# Syncollin (SYCN) in Homo sapiens

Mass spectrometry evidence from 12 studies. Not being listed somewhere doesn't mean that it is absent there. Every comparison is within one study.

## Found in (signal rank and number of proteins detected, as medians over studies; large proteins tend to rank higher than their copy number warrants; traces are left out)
• exocrine pancreas  rank 150 of 5800 (2 studies, 97 to 190)
• pancreas  rank 140 of 3600 (4 studies, 78 to 170)
• exocrine pancreas parenchyma  rank 230 of 5900 (1 study)
• pancreatic islets  rank 850 of 4700 (3 studies, 710 to 1500)
• feces  rank 350 of 610 (1 study)
• pancreatic stroma  rank 1400 of 5300 (1 study)
• pancreatic tumor  rank 1900 of 8200 (2 studies, 1300 to 2500)

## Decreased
• microdissected parenchymal regions of pancreas from pancreatic ductal adenocarcinoma patients | neoplastic parenchyma vs histologically healthy acinar parenchyma | 39x (n=9)
• formalin-fixed paraffin-embedded pancreas tissue from people | acinar cell carcinoma vs normal | 25x (n=9)
• formalin-fixed paraffin-embedded pancreas tissue from people | pancreatoblastoma vs normal | 150x (n=9)
• formalin-fixed paraffin-embedded pancreas tissue from people | pancreatic ductal adenocarcinoma vs normal | quantified only in normal (n=9)

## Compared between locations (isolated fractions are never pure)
• Homo sapiens | ductal organoids vs exocrine tissue | quantified only in Exocrine tissue (n=2)
• Homo sapiens | islets vs exocrine tissue, non-pregnant | 8x lower (n=6)